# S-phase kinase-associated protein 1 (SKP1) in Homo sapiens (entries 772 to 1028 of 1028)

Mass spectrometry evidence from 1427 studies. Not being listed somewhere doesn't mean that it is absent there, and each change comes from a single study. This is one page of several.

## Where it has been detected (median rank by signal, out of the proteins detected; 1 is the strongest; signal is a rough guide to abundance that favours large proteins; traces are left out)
• pancreatic stroma | #1400 of 2000 (1 study)
• synovial membrane | #2600 of 7000 (1 study)
• urine | #1500 of 2400 (2 studies, 1300 to 1800)
• ACH-3P cells | #1600 of 2600 (1 study)
• ovarian carcinoma | #2100 of 4400 (1 study)
• temporal artery | #2100 of 4200 (1 study)
• HBLAK cells | #1600 of 2400 (1 study)
• right ventricle myocardium | #1700 of 2600 (1 study)
• skeletal muscle myotubes | #2000 of 3600 (1 study)
• placental villi | #1900 of 3200 (1 study)
• astrocytes (Homo sapiens with Human immunodeficiency virus 1 with Severe acute respiratory syndrome coronavirus 2) | #2500 of 5600 (1 study)
• BJ fibroblasts | #1700 of 2500 (1 study)
• Huh7 cells (Homo sapiens with MERS coronavirus) | #2800 of 6900 (1 study)
• bone marrow mesenchymal stem cells | #2500 of 5500 (2 studies, 1800 to 3300)
• occipital artery | #2200 of 4200 (1 study)
• midbrain organoids | #2300 of 4400 (2 studies, 1300 to 3200)
• myocardium | #1800 of 2800 (1 study)
• epithelium overlying fibroblastic foci | #1700 of 2500 (1 study)
• sputum | #1700 of 2600 (1 study)
• Purkinje cells | #2000 of 3400 (1 study)
• subcutaneous adipose tissue | #2200 of 3900 (3 studies, 890 to 2600)
• KM12SM cells | #2900 of 6700 (1 study)
• LNCaP AI cells | #3000 of 6700 (1 study)
• prostate cancer organoids | #3100 of 7100 (1 study)
• motor cortex | #2100 of 3000 (1 study)
• MFM223 and MDA-MB-231 cells | #3100 of 6900 (1 study)
• osteoblasts | #3200 of 7100 (1 study)
• intracellular in epithelial cells (Pseudomonas aeruginosa with Homo sapiens) | #2500 of 4200 (1 study)
• osteosarcoma cells | #3300 of 7100 (1 study)
• urothelial tumoroids | #2400 of 3800 (1 study)
• oral squamous cell carcinoma | #2700 of 4600 (1 study)
• placenta barrier model | #3500 of 7000 (1 study)
• giant cell tumor of bone cells | #3500 of 7000 (1 study)
• trophectoderm-like cells | #4300 of 8600 (1 study)
• kidney tubules | #3200 of 5000 (1 study)
• HLE-B3 cells | #3100 of 4600 (1 study)
• vertebra bone marrow | #3500 of 5400 (1 study)
• K029A cells | #4200 of 6600 (1 study)
• mesangial cells | #4500 of 6800 (1 study)

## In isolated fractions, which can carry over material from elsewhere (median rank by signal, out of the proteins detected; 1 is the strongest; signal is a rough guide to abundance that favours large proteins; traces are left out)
• hippocampus, lysis buffer extract | #61 of 4300 (1 study)
• hippocampus, RIPA buffer extract | #70 of 4200 (1 study)
• substantia nigra, neuromelanin granules | #100 of 1800 (1 study)
• BEAS-2B cells, cytoplasm | #290 of 3800 (1 study)
• retina, lysis buffer extract | #310 of 4400 (1 study)
• BEAS-2B cells, nucleus | #290 of 3600 (1 study)
• cerebral cortex, synaptosomes | #150 of 840 (1 study)
• WI-26 fibroblasts, culture medium | #230 of 2000 (1 study)
• SiHa cells, cytoplasm | #240 of 2200 (1 study)
• white matter, extracellular vesicles | #330 of 3500 (1 study)
• neuroblastoma xenograft, plasma membrane | #380 of 4300 (1 study)
• THP-1 cells, culture medium | #270 of 2000 (1 study)
• frontal cortex, aggregate-depleted supernatant | #250 of 1500 (1 study)
• retina, RIPA buffer extract | #430 of 4600 (1 study)
• PANC-1 cells, culture medium | #340 of 2800 (1 study)
• HL-60 cells, nucleus | #280 of 1900 (1 study)
• MDA-MB-231 cells, cytosol | #430 of 4200 (1 study)
• iPSC-derived cardiomyocytes, culture medium | #260 of 1500 (1 study)
• brain, total lysate | #220 of 1100 (1 study)
• spinal cord, synaptoneurosomes | #520 of 5500 (1 study)
• foreskin fibroblasts, cytoplasm | #580 of 5900 (1 study)
• pancreatic ductal adenocarcinoma cells, secretome | #420 of 3100 (1 study)
• MIA PaCa-2 cells, culture medium | #390 of 2600 (2 studies, 340 to 430)
• frontal cortex, high-speed pellet | #250 of 1100 (1 study)
• cerebral cortex, synaptoneurosomes | #580 of 5400 (1 study)
• glioblastoma cells, culture medium | #400 of 2400 (1 study)
• prefrontal cortex, large extracellular vesicles | #270 of 1100 (1 study)
• Huh7 cells, culture medium | #310 of 1400 (1 study)
• engineered vascular tissue, soluble extract | #750 of 8100 (1 study)
• fibroblasts, cytosol | #660 of 6100 (1 study)
• Ewing sarcoma xenograft tumors, plasma membrane (Homo sapiens with Mus musculus) | #360 of 1800 (1 study)
• U2OS cells, microtubule-enriched residue | #460 of 2800 (1 study)
• 3D bone model, culture medium | #410 of 2300 (1 study)
• HEK293F cells, cytosol | #460 of 2900 (1 study)
• LS1034 cells, culture medium | #650 of 5700 (1 study)
• red blood cells, membranes | #290 of 1100 (1 study)
• substantia nigra pars compacta, neuromelanin granules | #300 of 1200 (1 study)
• NBL-S cells, plasma membrane | #620 of 4800 (1 study)
• pancreatic cancer cell lines, nucleus | #480 of 2800 (1 study)
• MDA-MB-231 cells, culture medium | #500 of 3000 (1 study)
• HCT116 cells, culture medium | #450 of 2500 (1 study)
• NB-EBC1 cells, plasma membrane | #650 of 5000 (1 study)
• HEK293 cells, soluble fraction | #600 of 4300 (1 study)
• fibroblasts, cytosol (Homo sapiens with Murine respirovirus) | #710 of 5900 (1 study)
• HEK293T cells, extracellular vesicles | #610 of 4200 (1 study)
• angular gyrus, sarkosyl-insoluble fraction | #600 of 4000 (1 study)
• lung, soluble fraction | #460 of 2300 (1 study)
• brain microvascular endothelial cells, culture medium | #400 of 1700 (1 study)
• U2OS cells, chromatin | #580 of 3600 (2 studies, 440 to 720)
• Man-13 embryonic stem cells, culture medium | #460 of 2300 (1 study)
• HEK293 cells, nucleoplasm | #620 of 4000 (1 study)
• OMM2.5 cells, extracellular vesicles | #400 of 1600 (1 study)
• SH-SY5Y cells, plasma membrane | #670 of 4600 (1 study)
• HS-5 cells, culture medium | #440 of 1900 (1 study)
• SW480 cells, culture medium | #720 of 5100 (1 study)
• neuroblastoma tumoroids, culture medium | #360 of 1200 (1 study)
• appendix, lysosome-enriched fraction | #480 of 2100 (1 study)
• apoptotic bodies, extracellular vesicles | #490 of 2200 (1 study)
• colorectal cancer organoids, culture medium | #630 of 3700 (1 study)
• PC-3 cells, extracellular vesicles | #630 of 3600 (1 study)
• HCT116 cells, membranes | #590 of 3100 (2 studies, 530 to 650)
• HEK293 cells, Sarkosyl-soluble fraction | #620 of 3300 (1 study)
• MDS-L cells, nucleus | #530 of 2400 (1 study)
• HEK293 cells, cytosol | #640 of 3500 (1 study)
• THP-1 macrophages, lipid droplets | #430 of 1600 (1 study)
• KBM-7 cells, chromatin | #640 of 3200 (1 study)
• U937 cells, culture medium | #510 of 2100 (1 study)
• HD-MB03 cells, nucleus | #530 of 2200 (1 study)
• HCT116 cells, cytoplasm | #630 of 3000 (2 studies, 460 to 790)
• induced pluripotent stem cells, culture medium | #460 of 1600 (1 study)
• MIA PaCa-2 cells, soluble fraction | #520 of 2000 (1 study)
• Caco-2 cells, culture medium | #540 of 2100 (2 studies, 490 to 600)
• HPDE cells, culture medium | #530 of 2000 (1 study)
• HEK293 cells, mitochondria | #1000 of 7000 (2 studies, 610 to 1400)
• HBEC34-KT cells, culture medium | #880 of 5000 (1 study)
• MDA-MB-231 cells, nucleus | #840 of 4600 (1 study)
• MEG-01 cells, secretome | #600 of 2300 (1 study)
• cerebral cortex, microvessels | #980 of 6100 (1 study)
• LAPC-4 cells, extracellular vesicles | #950 of 5600 (1 study)
• naive pluripotent stem cells, chromatin | #950 of 5600 (1 study)
• IMR-5 cells, plasma membrane | #870 of 4500 (1 study)
• dental pulp stem cells, culture medium | #630 of 2300 (1 study)
• fetal cortex cerebroids, cellular CHAPS-soluble fraction | #690 of 2700 (1 study)
• RKO cells, culture medium | #640 of 2200 (1 study)
• iPSC-derived cardiac fibroblast matrix, decellularized extracellular matrix | #1000 of 5700 (1 study)
• myotubes, culture medium | #690 of 2500 (1 study)
• U2OS cells, mitochondria-enriched membranes | #860 of 3900 (1 study)
• U2OS cells, nucleus | #770 of 3100 (1 study)
• Jurkat cells, extracellular vesicles | #960 of 4600 (1 study)
• iPSC-derived astrocytes, culture medium | #800 of 3100 (1 study)
• HNSCC cell lines, culture medium | #780 of 3000 (1 study)
• NLF cells, plasma membrane | #950 of 4300 (1 study)
• HAP1 cells, nucleus | #710 of 2400 (1 study)
• ARPE-19 cells, early endosomes | #730 of 2600 (1 study)
• foreskin fibroblasts, nucleus | #970 of 4500 (1 study)
• HCT116 cells, nucleus | #890 of 3500 (1 study)
• fibroblasts, mitochondria-enriched membranes | #830 of 3100 (1 study)
• pancreatic cancer cell lines, culture medium | #970 of 4100 (1 study)
• iPSC-derived astrocytes, extracellular vesicles | #920 of 3600 (1 study)
• ASC52telo cells, extracellular vesicles | #960 of 3700 (1 study)
• RPE1 cells, chromatin | #1100 of 4600 (1 study)
• lung cancer cell lines, culture medium | #1000 of 4100 (1 study)
• brain white matter, myelin | #1100 of 4600 (1 study)
• HEK293F cells, microsomes | #960 of 3500 (1 study)
• SK-N-AS cells, plasma membrane | #1100 of 4400 (1 study)
• HUVEC, culture medium | #930 of 3100 (1 study)
• SK-N-BE(2)-C cells, plasma membrane | #1200 of 4900 (1 study)
• iPSC-derived astrocytes, extracellular vesicles (Homo sapiens with JC polyomavirus) | #1100 of 3600 (1 study)
• vascular smooth muscle cells, extracellular vesicles | #1100 of 3900 (1 study)
• colorectal cancer cell lines, culture medium | #1200 of 4100 (1 study)
• A549 cells, early endosomes (Homo sapiens with Influenza A virus) | #1600 of 7400 (1 study)
• BLaER1 cells, chromatin | #1300 of 4800 (1 study)
• A549 cells, late endosomes (Homo sapiens with Influenza A virus) | #1600 of 7200 (1 study)
• cancer-associated fibroblasts, culture medium | #1200 of 4100 (1 study)
• fibroblasts, nucleus | #1700 of 6600 (1 study)
• fibroblasts, nucleus (Homo sapiens with Murine respirovirus) | #1800 of 6600 (1 study)

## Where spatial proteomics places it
• cytosol | U2OS cells, HFFF2 cells, SGBS adipocytes, SGBS preadipocytes, THP-1 cells, iPSC-CMs, A549 cells

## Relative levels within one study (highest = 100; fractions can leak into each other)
• RKO cells 100, induced pluripotent stem cells 96, HT-29 cells 57
• HLE cells 100, SNU-182 cells 100, SNU-387 cells 97, Huh7 cells 85, down to PLC/PRF/5 cells 22
• NCI-H1975 cells 100, NCI-H2030 cells 94, SK-MEL-147 cells 87, MCF7 cells 84, down to K562 cells 47
• AsPC-1 cells 100, SW1990 cells 85, PANC-1 cells 72, Panc 10.05 cells 45, down to HPAC cells 29
• PH5CM-LTb1 cells 100, PH5CH-LTm cells 95, HLE cells 89, SNU-182 cells 89, down to PLC/PRF/5 cells 20
• PANC-1 cells 100, PANC-1 and stellate cell co-culture 86, pancreatic stellate cells 16
• OVSAHO cells 100, KURAMOCHI cells 79, CaOV3 cells 75, JHOC-5 cells 48, down to ES-2 cells 34
• fractions of MDA-MB-231 cells: large extracellular vesicles 100, blebbisomes 42, motile vesicles 38, small extracellular vesicles 25

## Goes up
• human 22Rv1 prostate cancer cells; PeS-9 (4 µM, 48 h) vs DMSO vehicle: 1.6x (n=3)
• human A375 melanoma cells; gemcitabine (20 nM, 24 h) vs untreated: 2.1x (n=3)
• human stem cell-derived lung alveolar type II epithelial cells; nsp15 H235A EndoU mutant vs wild-type SARS-CoV-2 (72 h): 1.6x (n=3)
• large extracellular vesicles isolated from blood plasma of healthy adults; 7 days storage vs immediate processing, citrate tube: quantified only in Citrate 7 d (n=3)
• high-abundance-protein-depleted serum from adult humans; COVID-19 patients vs healthy controls: 1.3x (n=7)
• human CD4+ T cells infected in vitro with wild-type HIV-1; tazemetostat vs DMSO, wild-type HIV-1 infection: 1.6x (n=6)
• patient-derived GNS166 glioma stem cells cultured as adherent neural stem cell cultures; 5 µM FRB44 vs untreated: 2x (n=4)
• human HEK293T cells; 0.2 mM CoCl2 (24 h) vs untreated: 1.5x (n=3)
• H9 human embryonic stem cells differentiating into induced neurons by NGN2 induction; day 1 vs day 0 of neuronal differentiation: 1.8x (n=2)
• H9 human embryonic stem cells differentiating into induced neurons by NGN2 induction; day 2 vs day 0 of neuronal differentiation: 1.6x (n=2)
• H9 human embryonic stem cells differentiating into induced neurons by NGN2 induction; day 4 vs day 0 of neuronal differentiation: 1.8x (n=2)
• H9 human embryonic stem cells differentiating into induced neurons by NGN2 induction; day 6 vs day 0 of neuronal differentiation: 2.1x (n=2); this study has 3 more such comparisons
• human induced pluripotent stem cells 201B7 vs human dermal fibroblasts HDF1388 in culture; iPSC 201B7 vs parental dermal fibroblasts: 2.9x (n=3)
• adjacent non-tumour kidney tissue from patients with chromophobe renal cell carcinoma; chromophobe renal cell carcinoma tumour vs adjacent healthy kidney tissue: 1.7x (n=10)
• human MCF-7 breast cancer cells FACS-sorted from 3D spheroids; co-culture with neural progenitor cells vs spheroids alone: 2.3x (n=4)
• formalin-fixed paraffin-embedded pancreas tissue from people; acinar cell carcinoma vs normal: 1.6x (n=9)
• human PaTu-8902 pancreatic cancer cells; 5 uM brequinar (7 days) vs DMSO: 1.3x (n=3)
• patient-derived organoids from metastatic prostate cancer (line B110L); olaparib plus abiraterone (24 h) vs untreated: 2.5x (n=2)
• patient-derived organoids from metastatic prostate cancer (line B110L); olaparib plus abiraterone vs olaparib alone (24 h): 1.6x (n=2)
• human SEM B-cell acute lymphoblastic leukemia cells carrying an auxin-inducible degron on CTCF; CTCF degradation by IAA (24 h) vs untreated: 1.4x (n=3)
• human SEM B-cell acute lymphoblastic leukemia cells carrying an auxin-inducible degron on CTCF; CTCF degradation by IAA (48 h) vs untreated: 1.7x (n=3)
• in vitro differentiated human SGBS adipocytes; 10 µM TBBPS vs DMSO (8 days): 1.6x (n=4)
• formalin-fixed paraffin-embedded soft tissue sarcoma tumours from patients; synovial sarcoma vs undifferentiated pleomorphic sarcoma: 2x (n=8)
• urine of adult people; CKD stage 3 vs healthy controls: 9.8x (n=6)
• urine of adult people; CKD stage 5 vs healthy controls: 4.8x (n=6)
• urine of adult people; CKD stage 5 vs CKD stage 1: 3.1x (n=9)

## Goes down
• albumin-depleted amniotic fluid from pregnant women; about 31-33 weeks vs about 20 weeks of gestation: 1.5x (n=7)
• primary human brain astrocytes cultured from healthy cortical tissue; HIV-1 and SARS-CoV-2 co-infection vs mock: 1.4x (n=3)
• human bone marrow-derived mesenchymal stromal cells expanded in culture; adipogenic differentiation (14 days) vs undifferentiated: 2.1x (n=5)
• brain organoids derived from human induced pluripotent stem cells; prototypic OROV BeAn infection vs mock: 2.2x (n=3)
• brain organoids derived from human induced pluripotent stem cells; novel reassortant OROV infection vs mock: 1.9x (n=3)
• human BxPC-3 pancreatic ductal adenocarcinoma cells; RS-35d (20 µM, 24 h) vs DMSO vehicle: 2.4x (n=3)
• human Caco-2 cells; TNFa-mix vs untreated: 1.9x (n=6)
• brain microvessels isolated from post-mortem human cortex; development group (neonates and infants) vs children and adults: 2.1x (n=10)
• 10-week cortical organoids differentiated from human induced pluripotent stem cells vs human induced pluripotent stem cells (UCLiOO017-A-1 line); cortical organoids (IDMA medium) vs undifferentiated iPSCs: 1.9x (n=3)
• 10-week cortical organoids differentiated from human induced pluripotent stem cells vs human induced pluripotent stem cells (UCLiOO017-A-1 line); cortical organoids (BrainPhys medium) vs undifferentiated iPSCs: 6.9x (n=3)
• human DLD-1 colorectal cancer cells; WEHI-092 (10 µM, 6 h) vs DMSO: 1.8x (n=5)
• human DLD-1 colorectal adenocarcinoma cells; WEHI-092 (6 h) vs DMSO: 1.8x (n=5)
• human HEK293 cells; MRPS27 knockout vs wild type: 1.7x (n=4)
• human HEK293 cells; MRPS31 knockout vs wild type: 2.6x (n=4)
• human HEK293 cells; BI03058451 (1 µM, 24 h) vs DMSO: 1.4x (n=3)
• human HEK293 cells; cycloheximide (100 µg/ml, 24 h) vs DMSO: 1.4x (n=3)
• human HEK293T cells; 15 µM BI8626 (24 h) vs DMSO vehicle: 1.5x (n=4)
• human hiPSC-derived Ngn2-induced neurons vs human hiPSCs; Ngn2-induced neurons (18 days) vs hiPSCs: 2.2x (n=2)
• day-12 induced neurons derived from human H9 embryonic stem cells; ATG12 knockout vs wild type: 1.4x (n=3)
• infrarenal abdominal aorta tissue from human adults; aneurysm tissue without thrombus vs control aorta: 1.7x (n=5)
• human KOLF2.1J iPSCs differentiated into neurons in culture; day 7 of neuronal differentiation vs undifferentiated iPSCs: 1.9x (n=5)
• human KOLF2.1J iPSCs differentiated into neurons in culture; day 10 of neuronal differentiation vs undifferentiated iPSCs: 1.6x (n=5)
• human KOLF2.1J iPSCs differentiated into neurons in culture; day 14 of neuronal differentiation vs undifferentiated iPSCs: 1.8x (n=5)
• human KOLF2.1J iPSCs differentiated into neurons in culture; day 21 of neuronal differentiation vs undifferentiated iPSCs: 1.7x (n=5)
• human KOLF2.1J iPSCs differentiated into neurons in culture; day 28 of neuronal differentiation vs undifferentiated iPSCs: 1.8x (n=5)
• human NGN3-inducible iPSC-derived neurons (NGN3m line) differentiated in culture; day 5 vs day 3 of doxycycline-induced NGN3 differentiation: 2x (n=3)
• human Ff-I01 iPSCs differentiated into hepatocyte-like cells in 2D culture; day 4 of differentiation vs day 0 iPSCs: 1.3x (n=2)
• human Ff-I01 iPSCs differentiated into hepatocyte-like cells in 2D culture; day 7 of differentiation vs day 0 iPSCs: 1.5x (n=3)
• human Ff-I01 iPSCs differentiated into hepatocyte-like cells in 2D culture; day 9 of differentiation vs day 0 iPSCs: 1.5x (n=3)
• human Ff-I01 iPSCs differentiated into hepatocyte-like cells in 2D culture; day 11 of differentiation vs day 0 iPSCs: 1.6x (n=3); this study has 2 more such comparisons
• human LNCaP prostate cancer cells vs human RWPE-1 benign prostate epithelial cells; LNCaP prostate cancer cells vs benign RWPE-1 cells, both in MEM: 1.6x (n=3)
• surgically resected lung tissue from lung adenocarcinoma patients; lung adenocarcinoma vs matched adjacent normal lung: 4.1x (n=22)
• human MDA-MB-231 breast cancer cells; palbociclib (7 days) vs DMSO, in serum-containing medium: 1.5x (n=2)
• WHO grade I meningioma tumour tissue from patients; formalin-fixed paraffin-embedded vs fresh frozen preservation: 1.5x (n=8)
• skin tape strips from adults with moderate-to-severe atopic dermatitis, abrocitinib arm; abrocitinib 4 weeks vs before treatment, lesional skin: 1.8x (n=11)
• patient-derived SU-DIPGXIII diffuse midline glioma cells; FB23-2 (8 µM, 24 h) vs DMSO: 1.7x (n=3)

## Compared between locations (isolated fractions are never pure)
• guanidine-HCl extracts of thoracic aortic aneurysm tissue from patients; anion exchange early peak vs protein extract: 17x higher (n=3)
• guanidine-HCl extracts of thoracic aortic aneurysm tissue from patients; anion exchange late peak vs early peak: 15x lower (n=3)
• Homo sapiens CD4+ T cells; membrane/organelle fraction vs cytosol, resting cells: 1.7x lower (n=3)
• Homo sapiens cultured cells; nucleus vs cytoplasm in mock-infected cells: 1.8x higher (n=4)
• Homo sapiens; embryonic stem cells vs foreskin fibroblasts: 1.8x higher (n=3)
• laser-capture microdissected formalin-fixed lung tissue from humans; fibroblastic foci vs IPF alveoli: 2x higher (n=12)
• Homo sapiens; foreskin fibroblasts vs HS980 embryonic stem cells: 1.4x lower (n=3)
• Homo sapiens foreskin fibroblasts; nuclear vs cytoplasmic fraction, mock-infected: 1.5x lower (n=3)
• Homo sapiens; HepG2 cells vs PH5CH hepatocytes: 1.7x lower (n=3)
• Homo sapiens; HT-29 cells vs iPSCs: 1.6x lower (n=3)
• Homo sapiens; KURAMOCHI vs NIHOVCAR3 cells: 1.8x higher (n=6)
• extracellular vesicles from human MDA-MB-231 breast cancer cells; MoVes vs small EVs: 1.5x higher (n=3)
• Homo sapiens; PC3 vs 22RV1 cells, both vehicle controls in full medium: 1.7x lower (n=2)
• Homo sapiens prefrontal cortex; large EVs vs small EVs, both from non-demented controls: 2x higher (n=3, technical repeats)
• human SW480 colorectal cancer cells; small membrane-bound remnants vs cell lysate: 1.5x lower (n=3)
• human SW620 colorectal cancer cells; small extracellular vesicles vs cell lysate: 1.5x lower (n=3)
• Homo sapiens trophectoderm stem cells; extruded nanovesicles vs whole cell lysate: 1.9x lower (n=5)
• Homo sapiens white matter; purified myelin vs white matter homogenate: 5.3x lower (n=2)

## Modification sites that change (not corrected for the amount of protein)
• K142 ubiquitylation (GlyGly on lysine) (P63208): left atrial appendage tissue of patients undergoing cardiac valve surgery; atrial fibrillation vs sinus rhythm: 1.5x higher (n=3)
• K57 acetylation (P63208): human HAP1 cells; MS-275 (3 µM, 24 h) vs untreated: 2x higher (n=3)
• T131 phosphorylation (P63208): human 59M ovarian cancer cells; CT45 siRNA vs control siRNA, carboplatin: 2.9x lower (n=4)
• T131 phosphorylation (P63208): human A549 cells; HBSS starvation (1 h) vs fed DMEM: 1.8x higher (n=6)
• T131 phosphorylation (P63208): human MCF7 breast cancer cells; long-term estrogen-deprived (LTED) vs parental, both serum-starved and unstimulated: 3x lower (n=3)
• T131 phosphorylation (P63208): human MDA-MB-231 breast cancer cells; 500 nM HSND80 (4 h) vs DMSO: 2.4x lower (n=4)
• T131 phosphorylation (P63208): human MDA-MB-231 breast cancer cells; 500 nM HSND80 (24 h) vs DMSO: 3.7x lower (n=4)
• T131 phosphorylation (P63208): human retinal pigment epithelial cells; USP7 inhibitor (2 h) vs untreated: 2.7x lower (n=3)
• T131 phosphorylation (P63208): human retinal pigment epithelial cells; USP7 inhibitor (4 h) vs untreated: 3.7x lower (n=2)
• T131 phosphorylation (P63208): human retinal pigment epithelial cells; okadaic acid vs untreated: 2.6x lower (n=3)
• T131 phosphorylation (P63208): human skin-derived mast cells cultured from skin; SCF (30 min) vs untreated: 3.2x lower (n=3)
• T131 phosphorylation (P63208): human skin-derived mast cells cultured from foreskin tissue; SCF (30 min) vs untreated: 3.2x lower (n=3)
• T131 phosphorylation (P63208): human SW-480 colorectal adenocarcinoma cells; LB-100 (4 µM, 12 h) vs untreated: 1.6x lower (n=4)